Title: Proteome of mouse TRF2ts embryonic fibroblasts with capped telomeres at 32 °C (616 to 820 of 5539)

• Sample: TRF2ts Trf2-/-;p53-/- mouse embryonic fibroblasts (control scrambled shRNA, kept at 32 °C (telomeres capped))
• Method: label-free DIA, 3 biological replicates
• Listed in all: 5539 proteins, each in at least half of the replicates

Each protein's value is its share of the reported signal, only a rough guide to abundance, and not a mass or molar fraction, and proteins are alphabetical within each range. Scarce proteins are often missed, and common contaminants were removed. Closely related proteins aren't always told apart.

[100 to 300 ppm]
• Abi1 Abl interactor 1
• Afg3l2 Mitochondrial inner membrane m-AAA protease component AFG3L2
• Aga N(4)-(beta-N-acetylglucosaminyl)-L-asparaginase
• Aifm1 Apoptosis-inducing factor 1, mitochondrial
• Anln Anillin
• Atp2a2 Sarcoplasmic/endoplasmic reticulum calcium ATPase 2
• Atp5pb ATP synthase peripheral stalk subunit b, mitochondrial
• Atp5pf ATP synthase peripheral stalk subunit F6, mitochondrial
• Atp6v1b2 V-type proton ATPase subunit B, brain isoform
• Atxn2l Ataxin-2-like protein
• Bag6 Large proline-rich protein BAG6
• Bloc1s1 Biogenesis of lysosome-related organelles complex 1 subunit 1
• Bpgm Bisphosphoglycerate mutase
• Bub3 Mitotic checkpoint protein BUB3
• Casp3 Caspase-3
• Ccar1 Cell division cycle and apoptosis regulator protein 1
• Cdca3 Cell division cycle-associated protein 3
• Celf1 CUGBP Elav-like family member 1
• Cfdp1 Craniofacial development protein 1
• Cks1b Cyclin-dependent kinases regulatory subunit 1
• Clpp ATP-dependent Clp protease proteolytic subunit, mitochondrial
• Cndp2 Cytosolic non-specific dipeptidase
• Copa Coatomer subunit alpha
• Coro1c Coronin-1C
• Cox6c Cytochrome c oxidase subunit 6C
• Cst3 Cystatin-C
• Cstf1 Cleavage stimulation factor subunit 1
• Cyb5r3 NADH-cytochrome b5 reductase 3
• Ddost Dolichyl-diphosphooligosaccharide--protein glycosyltransferase 48 kDa subunit
• Ddx18 ATP-dependent RNA helicase DDX18
• Ddx19a ATP-dependent RNA helicase DDX19A
• Dek Protein DEK
• Dkc1 H/ACA ribonucleoprotein complex subunit DKC1
• Dnaja1 DnaJ homolog subfamily A member 1
• Dnajc7 DnaJ homolog subfamily C member 7
• Dpy30 Protein dpy-30 homolog
• Dst Dystonin
• Dtymk Thymidylate kinase
• Edf1 Endothelial differentiation-related factor 1
• Ehd1 EH domain-containing protein 1
• Eif2s3x/Eif2s3y Eukaryotic translation initiation factor 2 subunit 3, X-linked
• Eif3k Eukaryotic translation initiation factor 3 subunit K
• Eif4a3 Eukaryotic initiation factor 4A-III
• Eif4g2 Eukaryotic translation initiation factor 4 gamma 2
• Eif5 Eukaryotic translation initiation factor 5
• Elob Elongin-B
• Eny2 Transcription and mRNA export factor ENY2
• Epb41l2 Band 4.1-like protein 2
• Fen1 Flap endonuclease 1
• Fhl2 Four and a half LIM domains protein 2
• Fkbp9 Peptidyl-prolyl cis-trans isomerase FKBP9
• Fstl1 Follistatin-related protein 1
• Ftsj3 pre-rRNA 2'-O-ribose RNA methyltransferase FTSJ3
• Fus RNA-binding protein FUS
• Fv4 Retrovirus-related Env polyprotein from Fv-4 locus
• Gatad1 GATA zinc finger domain-containing protein 1
• Gja1 Gap junction alpha-1 protein
• Glo1 Lactoylglutathione lyase
• Gnl3 Guanine nucleotide-binding protein-like 3
• Got1 Aspartate aminotransferase, cytoplasmic
• Grb2 Growth factor receptor-bound protein 2
• H2ac21 Histone H2A type 2-B
• Hat1 Histone acetyltransferase type B catalytic subunit
• Hccs Holocytochrome c-type synthase
• Hdac7 Histone deacetylase 7
• Hdlbp Vigilin
• Hmgb3 High mobility group protein B3
• Hprt1 Hypoxanthine-guanine phosphoribosyltransferase
• Hspa1b/Hspa1a Heat shock 70 kDa protein 1B
• Hypk Huntingtin-interacting protein K
• Iars1 Isoleucine--tRNA ligase, cytoplasmic
• Idh2 Isocitrate dehydrogenase [NADP], mitochondrial
• Igf2bp3 Insulin-like growth factor 2 mRNA-binding protein 3
• Ilf3 Interleukin enhancer-binding factor 3
• Jpt2 Jupiter microtubule associated homolog 2
• Lamp1 Lysosome-associated membrane glycoprotein 1
• Larp4 La-related protein 4
• Lars1 Leucine--tRNA ligase, cytoplasmic
• Lman1 Protein ERGIC-53
• Lsm6 U6 snRNA-associated Sm-like protein LSm6
• Lsm8 U6 snRNA-associated Sm-like protein LSm8
• Luc7l2 Putative RNA-binding protein Luc7-like 2
• Lyar Cell growth-regulating nucleolar protein
• Mapk1 Mitogen-activated protein kinase 1
• Mapre1 Microtubule-associated protein RP/EB family member 1
• Mcm2 DNA replication licensing factor MCM2
• Metap2 Methionine aminopeptidase 2
• Mettl16 RNA N(6)-adenosine-methyltransferase METTL16
• Mri1 Methylthioribose-1-phosphate isomerase
• Mrpl12 Large ribosomal subunit protein bL12m
• Mrps18a Large ribosomal subunit protein mL66
• Mrps26 Small ribosomal subunit protein mS26
• Mta2 Metastasis-associated protein MTA2
• Mtpn Myotrophin
• Mug1 Murinoglobulin-1
• Myef2 Myelin expression factor 2
• Myg1 MYG1 exonuclease
• Naa10 N-alpha-acetyltransferase 10
• Naa50 N-alpha-acetyltransferase 50
• Ncaph Condensin complex subunit 2
• Nemf Ribosome quality control complex subunit NEMF
• Nepro Nucleolus and neural progenitor protein
• Nhp2 H/ACA ribonucleoprotein complex subunit 2
• Nifk MKI67 FHA domain-interacting nucleolar phosphoprotein
• Nmd3 60S ribosomal export protein NMD3
• Nmt2 Glycylpeptide N-tetradecanoyltransferase 2
• Nsf Vesicle-fusing ATPase
• Nsun5 28S rRNA (cytosine-C(5))-methyltransferase
• Nudcd2 NudC domain-containing protein 2
• Ogfr Opioid growth factor receptor
• Pacsin2 Protein kinase C and casein kinase substrate in neurons protein 2
• Pafah1b3 Platelet-activating factor acetylhydrolase IB subunit alpha1
• Pcnp PEST proteolytic signal-containing nuclear protein
• Pdap1 28 kDa heat- and acid-stable phosphoprotein
• Pfas Phosphoribosylformylglycinamidine synthase
• Pfdn6 Prefoldin subunit 6
• Phf5a PHD finger-like domain-containing protein 5A
• Pnn Pinin
• Ppm1g Protein phosphatase 1G
• Ppp1r14b Protein phosphatase 1 regulatory subunit 14B
• Prdx3 Thioredoxin-dependent peroxide reductase, mitochondrial
• Prkar1a cAMP-dependent protein kinase type I-alpha regulatory subunit
• Prpf4 U4/U6 small nuclear ribonucleoprotein Prp4
• Psma5 Proteasome subunit alpha type-5
• Psmb2 Proteasome subunit beta type-2
• Psmb6 Proteasome subunit beta type-6
• Psmb7 Proteasome subunit beta type-7
• Psmc1 26S proteasome regulatory subunit 4
• Psmd13 26S proteasome non-ATPase regulatory subunit 13
• Psmd5 26S proteasome non-ATPase regulatory subunit 5
• Psmd9 26S proteasome non-ATPase regulatory subunit 9
• Ptms Parathymosin
• Ptrh2 Peptidyl-tRNA hydrolase 2, mitochondrial
• Puf60 Poly(U)-binding-splicing factor PUF60
• Pycr2 Pyrroline-5-carboxylate reductase 2
• Q9D937 Uncharacterized protein C11orf98 homolog
• Qki KH domain-containing RNA-binding protein QKI
• Rab7a Ras-related protein Rab-7a
• Rangap1 Ran GTPase-activating protein 1
• Rap1a/Rap1b Ras-related protein Rap-1A
• Rbm14 RNA-binding protein 14
• Rbm25 RNA-binding protein 25
• Rbx1 E3 ubiquitin-protein ligase RBX1
• Rcc2 Protein RCC2
• Rcn3 Reticulocalbin-3
• Rpe Ribulose-phosphate 3-epimerase
• Rpl22l1 Ribosomal protein eL22-like 1
• Rpn1 Dolichyl-diphosphooligosaccharide--protein glycosyltransferase subunit 1
• Rrbp1 Ribosome-binding protein 1
• Rrp9 U3 small nucleolar RNA-interacting protein 2
• Rrs1 Ribosome biogenesis regulatory protein homolog
• Sar1a/Sar1b Small COPII coat GTPase SAR1A
• Sars1 Serine--tRNA ligase, cytoplasmic
• Sart3 Spliceosome associated factor 3, U4/U6 recycling protein
• Sbds Ribosome maturation protein SBDS
• Sdhb Succinate dehydrogenase [ubiquinone] iron-sulfur subunit, mitochondrial
• Sec23ip SEC23-interacting protein
• Sec31a Protein transport protein Sec31A
• Sec62 Translocation protein SEC62
• Sf3a2 Splicing factor 3A subunit 2
• Sf3a3 Splicing factor 3A subunit 3
• Sf3b3 Splicing factor 3B subunit 3
• Sh3bgrl Adapter Sh3bgrl
• Smc2 Structural maintenance of chromosomes protein 2
• Smndc1 Survival of motor neuron-related-splicing factor 30
• Snrnp200 U5 small nuclear ribonucleoprotein 200 kDa helicase
• Snrpa U1 small nuclear ribonucleoprotein A
• Snx2 Sorting nexin-2
• Snx3 Sorting nexin-3
• Son Protein SON
• Spr Sepiapterin reductase
• Srm Spermidine synthase
• Srp68 Signal recognition particle subunit SRP68
• Srsf10 Serine/arginine-rich splicing factor 10
• Ssbp1 Single-stranded DNA-binding protein, mitochondrial
• Stmn1 Stathmin
• Strap Serine-threonine kinase receptor-associated protein
• Suclg1 Succinate--CoA ligase [ADP/GDP-forming] subunit alpha, mitochondrial
• Tagln Transgelin
• Tars1 Threonine--tRNA ligase 1, cytoplasmic
• Tbc1d15 TBC1 domain family member 15
• Tcea1 Transcription elongation factor A protein 1
• Thrap3 Thyroid hormone receptor-associated protein 3
• Timm8b Mitochondrial import inner membrane translocase subunit Tim8 B
• Tmod3 Tropomodulin-3
• Tmsb10 Thymosin beta-10
• Tmsb4x Thymosin beta-4
• Tomm20 Mitochondrial import receptor subunit TOM20 homolog
• Top2b DNA topoisomerase 2-beta
• Tpm2 Tropomyosin beta chain
• Txnrd1 Thioredoxin reductase 1, cytoplasmic
• Ube2l3 Ubiquitin-conjugating enzyme E2 L3
• Ube2z Ubiquitin-conjugating enzyme E2 Z
• Ubqln2 Ubiquilin-2
• Ubtf Nucleolar transcription factor 1
• Ubxn1 UBX domain-containing protein 1
• Uchl1 Ubiquitin carboxyl-terminal hydrolase isozyme L1
• Upf1 Regulator of nonsense transcripts 1
• Uqcrfs1 Cytochrome b-c1 complex subunit Rieske, mitochondrial
• Usp14 Ubiquitin carboxyl-terminal hydrolase 14
• Utp11 Probable U3 small nucleolar RNA-associated protein 11
• Utp18 U3 small nucleolar RNA-associated protein 18 homolog
• Vta1 Vacuolar protein sorting-associated protein VTA1 homolog
• Wdr12 Ribosome biogenesis protein WDR12
• Xpnpep1 Xaa-Pro aminopeptidase 1